Macaca fascicularis A0A2K5WY66 (Ribonuclease T2(predicted))

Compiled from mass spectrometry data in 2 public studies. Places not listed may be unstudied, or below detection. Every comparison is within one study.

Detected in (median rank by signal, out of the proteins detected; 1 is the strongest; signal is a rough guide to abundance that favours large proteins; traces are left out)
• sperm: rank 640 of 1500 (1 study)
• liver: rank 2300 of 4300 (1 study)

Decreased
• sperm of adult cynomolgus macaques | cryopreservation without AFP III vs fresh | 2.3-fold (n=3)